## Caenorhabditis elegans atg-16.1 – Autophagic-related protein 16.1

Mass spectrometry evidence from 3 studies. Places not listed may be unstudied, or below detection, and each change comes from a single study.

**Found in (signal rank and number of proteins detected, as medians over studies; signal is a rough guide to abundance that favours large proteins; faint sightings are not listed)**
• gravid adult	#2300 of 3400 (1 study)

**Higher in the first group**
• day 6 vs day 0, wild type, in insoluble protein aggregates from Caenorhabditis elegans: 2× (n=3)

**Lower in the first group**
• added Sip1 vs no added chaperone, in insoluble fraction of lysate from non-synchronized hsp-17 deletion Caenorhabditis elegans heated at 37 °C: 2.1× (n=4)

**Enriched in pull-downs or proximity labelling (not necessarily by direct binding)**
• Sip1 pull-down vs pre-immune serum control, at 20 °C, in antiserum co-immunoprecipitations from lysate of mixed-stage Caenorhabditis elegans worms: quantified only in Sip1 20 °C (n=3)